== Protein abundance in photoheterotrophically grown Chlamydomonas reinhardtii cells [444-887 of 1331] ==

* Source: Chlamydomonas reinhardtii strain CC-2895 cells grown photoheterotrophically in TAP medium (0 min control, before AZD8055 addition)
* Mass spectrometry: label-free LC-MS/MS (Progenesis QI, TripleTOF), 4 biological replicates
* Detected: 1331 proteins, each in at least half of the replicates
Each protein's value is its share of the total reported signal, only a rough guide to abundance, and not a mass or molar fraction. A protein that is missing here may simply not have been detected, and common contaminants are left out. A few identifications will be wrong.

Ribosomal protein L23 (RPL23): 0.035%; Uncharacterized protein (CHLRE_09g392867v5): 0.035%; Iron-sulfur cluster assembly protein (SUFC): 0.035%; Fructose-bisphosphate aldolase (FBA1): 0.035%; ACT domain-containing protein (CHLRE_01g055453v5): 0.034%; Serine hydroxymethyltransferase (SHMT3): 0.034%; 1-deoxy-D-xylulose-5-phosphate reductoisomerase (CHLRE_12g546050v5): 0.034%; Small rab-related GTPase (RABD1): 0.034%; Uncharacterized protein (CHLRE_01g004450v5): 0.034%; Alanine aminotransferase (AAT1): 0.034%; Photosystem II stability/assembly factor (CHLRE_06g273700v5): 0.034%; Protein LHCP TRANSLOCATION DEFECT (CGL38): 0.034%; Obg-like ATPase 1 (FAP204): 0.034%; Low-CO2-inducible chloroplast envelope protein (CCP1): 0.033%.
Uncharacterized protein (CGL63): 0.033%; Ubiquitin-activating enzyme E1 (UBA1): 0.033%; 2-oxoglutarate dehydrogenase, mitochondrial (CHLRE_12g537200v5): 0.033%; Profilin (PRO1): 0.033%; indole-3-glycerol-phosphate synthase (CHLRE_13g602350v5): 0.033%; Uncharacterized protein (CHLRE_08g361850v5): 0.032%; STI1/HOP DP domain-containing protein (CHLRE_03g173350v5): 0.032%; Rubredoxin (RBD2): 0.032%; F1F0 ATP synthase epsilon subunit (ATP15): 0.032%; Geranylgeranyl diphosphate synthase (GGPS): 0.032%; 6,7-dimethyl-8-ribityllumazine synthase (CHLRE_02g088850v5): 0.032%; Dynamin-related GTPase (CHLRE_05g245950v5): 0.032%; proline--tRNA ligase (CHLRE_10g429100v5): 0.032%; Uncharacterized protein (CHLRE_10g452350v5): 0.032%.
Plastid ribosomal protein S10 (PRPS10): 0.032%; Chorismate synthase (CHLRE_03g145747v5): 0.032%; Flagellar associated protein (CDC48): 0.031%; Glucose-6-phosphate 1-epimerase (CHLRE_16g677450v5): 0.031%; Long-chain-fatty-acid--CoA ligase (CHLRE_13g566650v5): 0.031%; Photosystem II reaction center Psb28 protein (PSB28): 0.031%; Ribosome-recycling factor, chloroplastic (CHLRE_03g156050v5): 0.031%; Enoyl reductase (ER) domain-containing protein (CHLRE_11g476550v5): 0.031%; NAD(P) transhydrogenase (CHLRE_01g054500v5): 0.031%; Guanosine nucleotide diphosphate dissociation inhibitor (GDIC1): 0.031%; Reticulon-like protein (CHLRE_06g308950v5): 0.031%; Plastid ribosomal protein L32 (PRPL32): 0.031%; Protein transport protein Sec61 subunit beta (CHLRE_07g318450v5): 0.031%; Uncharacterized protein (CHLRE_08g365692v5): 0.031%.
Crossover junction endonuclease MUS81-like HHH domain-containing protein (CHLRE_09g388726v5): 0.031%; Large ribosomal subunit protein bL9c (CHLRE_12g556050v5): 0.031%; Citrate synthase (CIS1): 0.031%; NAD(P)-binding domain-containing protein (CHLRE_13g608000v5): 0.03%; RRM domain-containing protein (CHLRE_06g275100v5): 0.03%; Uncharacterized protein (CHLRE_09g406600v5): 0.03%; Peptidase M16C associated domain-containing protein (CHLRE_01g020918v5): 0.03%; Pyruvate dehydrogenase E1 component subunit alpha (CHLRE_07g337650v5): 0.03%; Eukaryotic translation initiation factor 3 subunit F (CHLRE_16g654500v5): 0.03%; Superoxide dismutase (MSD2): 0.03%; OEE2-like protein of thylakoid lumen (PSBP3): 0.03%; Small ribosomal subunit protein uS3c (rps3): 0.03%; Uncharacterized protein (CHLRE_07g316000v5): 0.03%; Threonine synthase (THS1): 0.03%.
Dihydrolipoamide succinyltransferase, oxoglutarate dehydrogenase E2 component (OGD2): 0.03%; 60S ribosomal protein L38 (RPL38): 0.03%; Uncharacterized protein (CHLRE_03g153450v5): 0.029%; ATP-dependent Clp protease proteolytic subunit (CLPP4): 0.029%; Centriole proteome protein (POC7): 0.029%; Phosphoribosylformylglycinamidine cyclo-ligase (CHLRE_07g318750v5): 0.029%; Nucleolar protein 56 (CHLRE_12g525200v5): 0.029%; Ribosomal protein L21 (CHLRE_06g278135v5): 0.029%; Ribosomal protein L15 (CHLRE_02g091100v5): 0.029%; Asparagine synthase (CHLRE_01g004300v5): 0.029%; Plastid ribosomal protein L24 (PRPL24): 0.029%; AIR synthase-related protein (CHLRE_08g364800v5): 0.029%; Elongation factor P (CHLRE_16g691000v5): 0.029%; Plastid ribosomal protein S17 (PRPS17): 0.029%.
Cytochrome c peroxidase, mitochondrial (CHLRE_09g401886v5): 0.029%; Calcium-dependent protein kinase 1 (CDPK1): 0.029%; 6-phosphogluconate dehydrogenase, decarboxylating (CHLRE_12g526800v5): 0.029%; Uncharacterized protein (CHLRE_16g695050v5): 0.029%; Malate dehydrogenase (CHLRE_02g145800v5): 0.029%; Aspartate aminotransferase (AST3): 0.029%; Aspartyl-tRNA synthetase (CHLRE_06g279150v5): 0.028%; thioredoxin-dependent peroxiredoxin (CHLRE_17g743897v5): 0.028%; Acetolactate synthase (CHLRE_09g386758v5): 0.028%; Golgi apparatus protein 1 (CHLRE_12g512000v5): 0.028%; EF-hand domain-containing protein (CHLRE_03g150300v5): 0.028%; ACT domain-containing protein (CHLRE_18g749447v5): 0.028%; glutamate synthase (NADH) (CHLRE_13g592200v5): 0.028%; Uncharacterized protein (CHLRE_02g084000v5): 0.028%.
Uncharacterized protein (CHLRE_02g079800v5): 0.028%; Uncharacterized protein (CHLRE_11g467400v5): 0.028%; DJ-1/PfpI domain-containing protein (CHLRE_01g004900v5): 0.028%; E3 ubiquitin ligase (SKP1): 0.027%; Uncharacterized protein (CHLRE_10g439900v5): 0.027%; Uncharacterized protein (CHLRE_01g001100v5): 0.027%; Pyruvate kinase (PYK1): 0.027%; Plastid acyl-ACP desaturase (FAB2): 0.027%; Plastid ribosomal protein S13 (PRPS13): 0.027%; Methylmalonate semi-aldehyde dehydrogenase (CHLRE_16g675650v5): 0.027%; C2H2-type domain-containing protein (CHLRE_03g152150v5): 0.027%; Alpha-amylase (CHLRE_08g362450v5): 0.027%; Gamma carbonic anhydrase (CAG2): 0.027%; PB1 domain-containing protein (CHLRE_10g430501v5): 0.027%.
Reticulon-like protein (CHLRE_16g689087v5): 0.027%; Predicted protein (TEF3): 0.026%; Chloroplast Flu-like protein short form (CHLRE_10g460050v5): 0.026%; Uncharacterized protein (CHLRE_09g417200v5): 0.026%; Branched-chain-amino-acid aminotransferase (CHLRE_05g245900v5): 0.026%; Ubiquitin-conjugating enzyme E2 isoform (UBCX): 0.026%; Uncharacterized protein (CHLRE_05g247950v5): 0.026%; Cytochrome c1 (cyc1): 0.026%; Mitochondrial transcription termination factor (MTT1): 0.026%; Glutathione S-transferase (CHLRE_15g636750v5): 0.026%; Thioredoxin domain-containing protein (CHLRE_05g243050v5): 0.026%; Thylakoid lumen protein (CHLRE_03g198850v5): 0.026%; Carboxypeptidase (CHLRE_17g734900v5): 0.025%; GIY-YIG domain-containing protein (CHLRE_16g671950v5): 0.025%.
Eukaryotic translation initiation factor 3 subunit C (CHLRE_04g217550v5): 0.025%; Guanylate kinase 1 (CHLRE_09g394102v5): 0.025%; Methylenetetrahydrofolate reductase (CHLRE_10g433600v5): 0.025%; Ferredoxin-thioredoxin reductase, catalytic chain (CHLRE_03g193950v5): 0.025%; Uridine 5'-monophosphate synthase (CHLRE_01g048950v5): 0.025%; Ribosomal protein L37a (RPL37a): 0.025%; Protoporphyrinogen oxidase (Ppx1): 0.025%; Low CO2 inducible gene (Lci2): 0.025%; Succinate dehydrogenase [ubiquinone] flavoprotein subunit, mitochondrial (SDH1): 0.025%; Uncharacterized protein (CHLRE_12g549350v5): 0.025%; Ribosomal protein L37 (RPL37): 0.025%; Uncharacterized protein (CHLRE_03g145507v5): 0.025%; Uncharacterized protein (CHLRE_10g430000v5): 0.025%; Hybrid-cluster protein (HCP2): 0.025%.
Low-CO2-inducible protein (LCI9): 0.024%; Heat shock protein 90C (HSP90C): 0.024%; glutamate--tRNA ligase (CHLRE_07g313700v5): 0.024%; Arginine biosynthesis bifunctional protein ArgJ, chloroplastic (CHLRE_16g694850v5): 0.024%; Uncharacterized protein (CHLRE_06g259450v5): 0.024%; magnesium-protoporphyrin IX monomethyl ester (oxidative) cyclase (CHLRE_12g510050v5): 0.024%; Uncharacterized protein (CHLRE_02g142206v5): 0.024%; Uncharacterized protein (CHLRE_17g702200v5): 0.024%; Uncharacterized protein (CHLRE_06g255100v5): 0.024%; Phosphoribosylaminoimidazole carboxylase, eukaryotic-type (CHLRE_12g503300v5): 0.024%; Plastid ribosomal protein L6 (PRPL6): 0.024%; Plastid ribosomal protein L17 (PRPL17): 0.024%; Glycolate dehydrogenase (GYD1): 0.024%; Uncharacterized protein (TEF10a): 0.024%.
PPM-type phosphatase domain-containing protein (CHLRE_08g365632v5): 0.023%; Serine/threonine-protein phosphatase (PP1A): 0.023%; Single-stranded DNA binding protein Ssb-like OB fold domain-containing protein (CHLRE_03g208000v5): 0.023%; Uncharacterized protein (CHLRE_09g397200v5): 0.023%; Mitochondrial carrier protein (MITC1): 0.023%; FAD-binding FR-type domain-containing protein (CHLRE_11g481126v5): 0.023%; Glucosidase 2 subunit beta (CHLRE_17g725350v5): 0.023%; phosphoribosylamine--glycine ligase (CHLRE_18g749497v5): 0.023%; ADP ribosylation factor-like 3 (Arl3): 0.023%; 50S ribosomal protein L31 (PRPL31): 0.023%; CBM20 domain-containing protein (CHLRE_06g269650v5): 0.023%; Uncharacterized protein (CHLRE_13g603500v5): 0.023%; Uncharacterized protein (CHLRE_01g010400v5): 0.023%; Succinate--CoA ligase (CHLRE_17g703700v5): 0.023%.
Eukaryotic translation initiation factor 3 subunit G (CHLRE_06g269450v5): 0.023%; Thioredoxin domain-containing protein (CHLRE_17g715500v5): 0.023%; arginine--tRNA ligase (CHLRE_03g143887v5): 0.023%; Light-independent protochlorophyllide reductase subunit N (chlN): 0.023%; Serine glyoxylate aminotransferase (CHLRE_01g005150v5): 0.023%; Eukaryotic translation initiation factor 3 subunit I (EIF3I): 0.023%; T-complex protein 1 subunit delta (CHLRE_05g234639v5): 0.023%; Plastid ribosomal protein L4 (PRPL4): 0.023%; Glutamyl-tRNA reductase binding protein (GluTRBP): 0.023%; Mitochondrial F1F0 ATP synthase associated 14.3 kDa protein (ASA5): 0.023%; Mg protoporphyrin IX S-adenosyl methionine O-methyl transferase (CHLM): 0.023%; Succinate dehydrogenase [ubiquinone] iron-sulfur subunit, mitochondrial (SDH2): 0.023%; Mitochondrial ubiquinol-cytochrome c oxidoreductase subunit 8 (QCR8): 0.023%; Diaminopimelate decarboxylase (DPD1): 0.022%.
FAS1 domain-containing protein (CHLRE_06g278170v5): 0.022%; Putative NADH:ubiquinone oxidoreductase 39 kDa subunit (NUOA9): 0.022%; RRM domain-containing protein (CHLRE_14g628100v5): 0.022%; Subunit of exon junction complex (UAP56): 0.022%; GDP-D-mannose pyrophosphorylase (GMP1): 0.022%; DJ-1/PfpI domain-containing protein (CHLRE_01g004950v5): 0.022%; Ribosomal protein eL8/eL30/eS12/Gadd45 domain-containing protein (CHLRE_06g249250v5): 0.022%; Glycerol-3-phosphate acyltransferase, chloroplastic (CHLRE_02g143000v5): 0.022%; Uncharacterized protein (CHLRE_12g537450v5): 0.022%; EF-hand domain-containing protein (CHLRE_03g197500v5): 0.022%; 1,3-beta-glucan synthase (CHLRE_03g198200v5): 0.022%; Calmodulin (CHLRE_03g202950v5): 0.022%; Photosystem I assembly protein Ycf3 (ycf3): 0.022%; SR protein factor (SRP35): 0.022%.
MI domain-containing protein (CHLRE_12g529950v5): 0.022%; Glutaredoxin, CGFS type (GRX6): 0.022%; Uroporphyrinogen decarboxylase (UROD3): 0.022%; Cystathionine gamma-synthase (CGS1): 0.022%; Phosphomannomutase (CHLRE_14g626900v5): 0.022%; Hydroxymethylpyrimidine phosphate synthase (CHLRE_05g240850v5): 0.021%; Chitinase-related protein (LMR1): 0.021%; T-complex protein 1 subunit eta (CHLRE_01g026550v5): 0.021%; Uncharacterized protein (CHLRE_12g528700v5): 0.021%; Prohibitin (PHB2): 0.021%; GrpE protein homolog (MGE1): 0.021%; Chlorophyll a-b binding protein, chloroplastic (LHCBM8): 0.021%; Uncharacterized protein (TEF7): 0.021%; Uncharacterized protein (CHLRE_11g478800v5): 0.021%.
argininosuccinate lyase (CHLRE_01g021251v5): 0.021%; Small ribosomal subunit protein uS2c (rps2-1): 0.021%; Uncharacterized protein (CHLRE_02g077850v5): 0.021%; PsbP C-terminal domain-containing protein (CGL30): 0.021%; Uncharacterized protein (CHLRE_17g708500v5): 0.021%; Glutaredoxin domain-containing protein (CHLRE_12g513750v5): 0.021%; Peroxiredoxin type II (PRX3): 0.021%; Ferritin (Fer1): 0.021%; Aminopeptidase N (CHLRE_17g736650v5): 0.021%; Uroporphyrinogen decarboxylase (CHLRE_02g076300v5): 0.021%; Histone H1 (HON1): 0.021%; Cytoplasmic DExD/H-box RNA helicase (DEH1): 0.02%; 4-hydroxy-tetrahydrodipicolinate synthase (CHLRE_02g107300v5): 0.02%; Cysteine synthase (OASTL4): 0.02%.
Chalcone-flavonone isomerase family protein (CHLRE_12g517100v5): 0.02%; GBF-interacting protein 1 N-terminal domain-containing protein (CHLRE_09g397549v5): 0.02%; Pyrroline-5-carboxylate reductase (PCR1): 0.02%; Sar-type small GTPase (SAR1): 0.02%; Uncharacterized protein (CHLRE_11g467773v5): 0.02%; ATP synthase subunit a, chloroplastic (atpI): 0.02%; Negatively light-regulated protein (CHLRE_06g307200v5): 0.02%; RRM domain-containing protein (CHLRE_10g462250v5): 0.02%; Peptidylprolyl isomerase (FKB16-5): 0.02%; T-complex protein 1 subunit gamma (CCT3): 0.02%; Seryl-trna synthetase (SERRS2): 0.02%; Glutathione S-transferase, mitochondrial (CHLRE_13g584850v5): 0.02%; Lumen targeted protein (PSBP6): 0.02%; Uncharacterized protein (CHLRE_07g335700v5): 0.02%.
glutathione transferase (CHLRE_17g742300v5): 0.02%; Ribosomal protein S27a (RPS27a): 0.02%; Peptidylprolyl isomerase (FKB15-1): 0.02%; Protein arginine N-methyltransferase (PRMT2): 0.02%; Large ribosomal subunit protein eL24-related N-terminal domain-containing protein (CHLRE_09g391097v5): 0.019%; Clathrin heavy chain (CHLRE_02g101400v5): 0.019%; 4-diphosphocytidyl-2C-methyl-D-erythritol synthase (CMS): 0.019%; Translocase of outer mitochondrial membrane (TOM20): 0.019%; Predicted protein (APE1): 0.019%; Isocitrate dehydrogenase (CHLRE_04g214500v5): 0.019%; T-complex protein 1 subunit epsilon (CCT5): 0.019%; Protein kinase-like protein (CHLRE_02g111700v5): 0.019%; Mg-protoporphyrin IX chelatase (CHLD): 0.019%; Clp R domain-containing protein (CHLRE_02g090850v5): 0.019%.
T-complex protein, theta subunit (CCT8): 0.019%; Uncharacterized protein (CHLRE_17g707900v5): 0.019%; FAS1 domain-containing protein (CHLRE_12g492650v5): 0.019%; Eukaryotic translation initiation factor 3 subunit 7 (CHLRE_05g242300v5): 0.019%; Phosphatase PP2A regulatory subunit A/Splicing factor 3B subunit 1-like HEAT repeat domain-containing protein (CHLRE_11g477300v5): 0.018%; V-type proton ATPase subunit (ATPvD1): 0.018%; Cytosol aminopeptidase domain-containing protein (CHLRE_01g007700v5): 0.018%; Histone H2A (CHLRE_13g567700v5): 0.018%; Mitochondrial ubiquinol-cytochrome c oxidoreductase subunit 9 (QCR9): 0.018%; Uncharacterized protein (CHLRE_17g708750v5): 0.018%; VHS domain-containing protein (CHLRE_13g585100v5): 0.018%; LciD (CHLRE_04g222800v5): 0.018%; DUF7605 domain-containing protein (CHLRE_06g278087v5): 0.018%; Proteasome subunit alpha type (POA5): 0.018%.
Large ribosomal subunit protein bL20c (rpl20): 0.018%; Septin-like protein (SEP1): 0.018%; Rubisco LSMT substrate-binding domain-containing protein (CHLRE_16g661350v5): 0.018%; GMP synthetase (GUA1): 0.018%; Chloroplast trigger factor (TIG1): 0.018%; SAP domain-containing protein (CHLRE_09g394065v5): 0.018%; Uncharacterized protein (CHLRE_09g407700v5): 0.018%; glutathione-disulfide reductase (CHLRE_09g396252v5): 0.018%; NADH:ubiquinone oxidoreductase 13 kD-like subunit (NUOS6): 0.018%; Uncharacterized protein (CHLRE_17g741450v5): 0.018%; Rhodanese domain-containing protein (CHLRE_05g247450v5): 0.018%; Phosphoglycerate mutase (CHLRE_06g293150v5): 0.018%; heme oxygenase (biliverdin-producing) (CHLRE_10g423500v5): 0.018%; Nitrogen regulatory protein PII (CHLRE_07g357350v5): 0.018%.
Glutathione S-transferase (GSTS2): 0.018%; Uncharacterized protein (CHLRE_02g080600v5): 0.018%; Copper chaperone (Atx1): 0.018%; S1 motif domain-containing protein (CHLRE_12g490000v5): 0.018%; RanBD1 domain-containing protein (CHLRE_09g394450v5): 0.018%; DnaJ-like protein (CHLRE_17g701500v5): 0.018%; RRM domain-containing protein (CHLRE_04g219950v5): 0.018%; Peptidase M3A/M3B catalytic domain-containing protein (CHLRE_01g023350v5): 0.017%; Pyruvate kinase (CHLRE_02g147900v5): 0.017%; Iron-sulfur cluster assembly protein (CHLRE_15g643600v5): 0.017%; Uncharacterized protein (CGL59): 0.017%; Arsenate reductase (RDP3): 0.017%; SEC61-gamma subunit or ER translocon (EZY23): 0.017%; Selenium binding protein (SBD1): 0.017%.
Small rab-related GTPase (RABA1): 0.017%; threonine--tRNA ligase (CHLRE_10g421600v5): 0.017%; Gamma carbonic anhydrase (CAG1): 0.017%; Peptidylprolyl isomerase (CHLRE_01g012150v5): 0.017%; HVA22-like protein (CHLRE_17g696850v5): 0.017%; Aldehyde dehydrogenase domain-containing protein (CHLRE_12g500150v5): 0.017%; Protein TIC 40, chloroplastic (CHLRE_12g508000v5): 0.017%; Flagellar associated protein, transcriptional coactivator-like protein (FAP280): 0.017%; Thioredoxin-related protein CITRX (CITRX): 0.017%; Glucosidase II subunit alpha (CHLRE_03g190500v5): 0.017%; Flavodoxin-like domain-containing protein (CHLRE_16g691800v5): 0.017%; Tr-type G domain-containing protein (CHLRE_06g284750v5): 0.017%; UTP--glucose-1-phosphate uridylyltransferase (UGP1): 0.017%; 75 kDa chloroplast membrane translocon (TOC75): 0.017%.
Glutathione peroxidase-like peroxiredoxin GPX5 (GPX5): 0.017%; CCT-beta (CHLRE_09g416750v5): 0.017%; EndoU domain-containing protein (CHLRE_14g631900v5): 0.017%; RRM domain-containing protein (CHLRE_17g729150v5): 0.017%; Uncharacterized protein (CHLRE_06g282200v5): 0.017%; NADH:ubiquinone oxidoreductase 14 kDa subunit (NUOB22): 0.017%; Histidinol dehydrogenase, chloroplastic (CHLRE_02g077350v5): 0.017%; Ubiquitin receptor RAD23 (CHLRE_08g366400v5): 0.016%; Phototropin (PHOT): 0.016%; Rieske [2Fe-2S] protein (TEF5): 0.016%; Small rab-related GTPase (RABF1): 0.016%; Uncharacterized protein (CHLRE_04g213250v5): 0.016%; NmrA-like domain-containing protein (CHLRE_02g142146v5): 0.016%; Glutamyl-tRNA(Gln) amidotransferase subunit C, chloroplastic/mitochondrial (GATC): 0.016%.
threonine--tRNA ligase (CHLRE_06g273300v5): 0.016%; Uncharacterized protein (CHLRE_06g278255v5): 0.016%; NADH:ubiquinone oxidoreductase ND9 subunit (NUO9): 0.016%; Iron-binding zinc finger CDGSH type domain-containing protein (CHLRE_01g050550v5): 0.016%; ABC transporter domain-containing protein (CHLRE_07g335400v5): 0.016%; Uncharacterized protein (CHLRE_04g226850v5): 0.016%; Uncharacterized protein (CHLRE_09g405050v5): 0.016%; phenylalanine--tRNA ligase (CHLRE_13g603900v5): 0.016%; Uncharacterized protein (CHLRE_16g696000v5): 0.016%; Eukaryotic translation initiation factor 3 subunit H (EIF3H): 0.015%; Hydroxypyruvate reductase (HPR1): 0.015%; Glutaredoxin, CPYC type (GRX2): 0.015%; UspA domain-containing protein (CHLRE_12g542350v5): 0.015%; DEK-C domain-containing protein (CHLRE_12g513150v5): 0.015%.
Uncharacterized protein (CHLRE_12g499800v5): 0.015%; Uncharacterized protein (CHLRE_16g680700v5): 0.015%; C2 domain-containing protein (CHLRE_02g110350v5): 0.015%; uracil phosphoribosyltransferase (CHLRE_11g467778v5): 0.015%; SR protein factor (SRP36): 0.015%; Prefoldin subunit 5 (CHLRE_12g523150v5): 0.015%; Iron-sulfur cluster assembly protein (SUFD): 0.015%; SF-assemblin (sfa): 0.015%; Protein phosphatase 2C (CHLRE_09g410600v5): 0.015%; Plastid ribosomal protein L11 (PRPL11): 0.015%; Magnesium chelatase subunit H (CHLH1): 0.015%; Peptidylprolyl isomerase (CHLRE_10g466850v5): 0.015%; ATP phosphoribosyltransferase (CHLRE_09g410650v5): 0.015%; Membrane insertase YidC/Oxa/ALB C-terminal domain-containing protein (CHLRE_17g729800v5): 0.015%.
UDP-glucose 6-dehydrogenase (EZY12): 0.015%; Tryptophan synthase (MAA7): 0.015%; NADH dehydrogenase [ubiquinone] 1 alpha subcomplex subunit 12 (NUO13): 0.015%; Proteasome endopeptidase complex (CHLRE_14g619550v5): 0.015%; Small nuclear ribonucleoprotein Sm D2 (SMP4): 0.015%; Uncharacterized protein (CHLRE_16g688050v5): 0.015%; T-complex protein 1, alpha subunit (CCT1): 0.015%; NADH:ubiquinone oxidoreductase 11 kDa subunit (NUOB8): 0.015%; Homoserine kinase (HSK1): 0.015%; Protein disulfide isomerase (PDI4): 0.015%; Eukaryotic translation initiation factor 3 subunit B (EIF3B): 0.015%; Mitochondrial NADH:ubiquinone oxidoreductase 18 kDa subunit (NUOB13): 0.015%; Uncharacterized protein (CHLRE_14g623000v5): 0.015%; Flagellar associated protein (FAP35): 0.015%.
Eukaryotic translation initiation factor 2 subunit beta (CHLRE_12g531550v5): 0.015%; Phosphate acetyltransferase (CHLRE_17g699000v5): 0.014%; MI domain-containing protein (CHLRE_17g696250v5): 0.014%; Starch synthase, chloroplastic/amyloplastic (CHLRE_17g721500v5): 0.014%; 26S proteasome regulatory subunit (RPT4): 0.014%; non-specific serine/threonine protein kinase (CHLRE_14g619166v5): 0.014%; STI1 domain-containing protein (CHLRE_03g189950v5): 0.014%; Calcium/calmodulin-dependent protein kinase II association-domain domain-containing protein (CHLRE_07g327350v5): 0.014%; Acetylornithine aminotransferase (ARG9): 0.014%; amidophosphoribosyltransferase (CHLRE_05g234638v5): 0.014%; Thioredoxin dependent peroxidase (PRX6): 0.014%; Peptidylprolyl isomerase (CHLRE_12g534700v5): 0.014%; Pyruvate kinase (CHLRE_06g280950v5): 0.014%; NAD(P)-binding domain-containing protein (CHLRE_02g083800v5): 0.014%.
Acetylglutamate kinase-like protein (AGK1): 0.014%; Protein kinase domain-containing protein (CHLRE_10g457700v5): 0.014%; Uncharacterized protein (CHLRE_17g712300v5): 0.014%; Uncharacterized protein (CHLRE_10g421300v5): 0.014%; Eukaryotic release factor 1 (ERF1): 0.014%; Uncharacterized protein (CHLRE_08g372000v5): 0.014%; V-type proton ATPase subunit H (ATPvH): 0.014%; AAA+ ATPase domain-containing protein (CHLRE_13g603225v5): 0.014%; Uncharacterized protein (CHLRE_17g706600v5): 0.013%; tyrosine--tRNA ligase (CHLRE_03g145727v5): 0.013%; Fungal lipase-type domain-containing protein (CHLRE_09g390615v5): 0.013%; Inosine-5'-monophosphate dehydrogenase (CHLRE_14g614300v5): 0.013%; Rhodanese domain-containing protein (CHLRE_06g271200v5): 0.013%; CobW C-terminal domain-containing protein (CHLRE_16g692901v5): 0.013%.
Uncharacterized protein (CHLRE_01g014000v5): 0.013%; Ribonucleoside-diphosphate reductase (RIR1): 0.013%; procollagen-proline 4-dioxygenase (CHLRE_14g626200v5): 0.013%; Uncharacterized protein (CHLRE_01g026600v5): 0.013%; Histidinol phosphate aminotransferase (HIS5): 0.013%; RNA helicase (CHLRE_03g199647v5): 0.013%; Uncharacterized protein (CHLRE_02g095146v5): 0.013%; Uncharacterized protein (CHLRE_09g395800v5): 0.013%; Transcriptional regulatory protein (CHLRE_02g097550v5): 0.013%; diaminopimelate epimerase (CHLRE_05g237400v5): 0.013%; oligopeptidase A (CHLRE_13g572900v5): 0.013%; C-terminal processing peptidase (CHLRE_10g420550v5): 0.013%; Triose phosphate translocator (APE2): 0.013%; Protein kinase C binding protein (CHLRE_06g273000v5): 0.013%.
Putative ribosomal protein uS2-like (rps2-2): 0.013%; Uncharacterized protein (CHLRE_09g400050v5): 0.013%; Uncharacterized protein (CHLRE_02g086600v5): 0.013%; NADH:ubiquinone oxidoreductase 24 kD subunit (NUO5): 0.013%; Prohibitin (PHB1): 0.013%; Mitochondrial NADH:ubiquinone oxidoreductase 16 kDa subunit (NUOP5): 0.012%; Fumarate hydratase (FUM1): 0.012%; Mitochondrial NADH:ubiquinone oxidoreductase 13 kDa subunit (NUOB4): 0.012%; SPX domain-containing protein (CHLRE_09g402775v5): 0.012%; N-ethylmaleimide sensitive fusion protein (CHLRE_10g461250v5): 0.012%; Eukaryotic translation initiation factor 3 subunit A (CHLRE_13g564250v5): 0.012%; SMP-LTD domain-containing protein (CHLRE_01g044600v5): 0.012%; NUDIX hydrolase family protein (CHLRE_03g189500v5): 0.012%; Eukaryotic initiation factor (EIF4E): 0.012%.
Peptidase M11 gametolysin domain-containing protein (CHLRE_17g718500v5): 0.012%; ATP-dependent Clp protease proteolytic subunit (CLPR6): 0.012%; CTP synthase (CHLRE_09g406050v5): 0.012%; Uncharacterized protein (CHLRE_13g602450v5): 0.012%; Uncharacterized protein (CHLRE_05g233305v5): 0.012%; NADH:ubiquinone oxidoreductase 49 kD subunit (NUO7): 0.012%; Gamma carbonic anhydrase (Gclp1): 0.012%; Thioredoxin x (TRXx): 0.012%; tRNA-binding domain-containing protein (CHLRE_01g046652v5): 0.012%; 1,4-alpha-glucan branching enzyme (CHLRE_10g444700v5): 0.012%; ArsA/GET3 Anion-transporting ATPase-like domain-containing protein (CHLRE_05g245158v5): 0.012%; Flagellar associated protein, quinone reductase-like protein (FAP191): 0.012%; Uncharacterized protein (CHLRE_11g467769v5): 0.012%; aspartate carbamoyltransferase (CHLRE_02g079700v5): 0.012%.
Chloroplast phytoene desaturase (PDS): 0.012%; AIG1-type G domain-containing protein (CHLRE_06g252200v5): 0.012%; YdbS-like PH domain-containing protein (CHLRE_08g358540v5): 0.012%; GST N-terminal domain-containing protein (CHLRE_06g261500v5): 0.012%; UDP-sulfoquinovose synthase (SQD1): 0.012%; ATP-dependent Clp protease proteolytic subunit (clpP): 0.012%; Proteasome subunit alpha type (POA4): 0.012%; phenylalanine--tRNA ligase (CHLRE_09g389430v5): 0.012%; Protein translocase subunit SecA (CHLRE_12g517900v5): 0.012%; Uncharacterized protein (CHLRE_12g553678v5): 0.012%; SAM domain-containing protein (CHLRE_10g419950v5): 0.012%; Small rab-related GTPase (RABB1): 0.012%; Mitochondrial inner membrane translocase (TIM9): 0.012%; Uncharacterized protein (CHLRE_14g627488v5): 0.012%.
Plasma membrane ATPase (PMH1): 0.012%; Translocon-associated protein alpha subunit (CHLRE_17g741000v5): 0.012%; Regulator of chromosome condensation (CHLRE_17g742200v5): 0.012%; CR008 protein (CHLRE_03g169900v5): 0.012%; valine--tRNA ligase (CHLRE_12g537100v5): 0.012%; Serine/threonine-protein phosphatase (CHLRE_09g391023v5): 0.012%; UspA domain-containing protein (CHLRE_15g638400v5): 0.012%; Uncharacterized protein (CHLRE_01g000900v5): 0.011%; Uncoupling protein (UCP1): 0.011%; H/ACA ribonucleoprotein complex subunit (CHLRE_13g567850v5): 0.011%.